## VC_1653 (Phosphorelay protein LuxU), Vibrio cholerae

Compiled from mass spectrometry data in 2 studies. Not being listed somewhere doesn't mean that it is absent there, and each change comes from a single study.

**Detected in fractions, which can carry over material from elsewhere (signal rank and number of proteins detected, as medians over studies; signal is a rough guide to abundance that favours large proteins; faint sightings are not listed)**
- cultured cells, membranes	no. 440 of 1700 (1 study)

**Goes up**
- Vibrio cholerae cells; luxO knockout vs wild type: 1.4× (n=4)

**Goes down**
- Vibrio cholerae cells; luxO and hapR double knockout vs luxO knockout: 1.3× (n=4)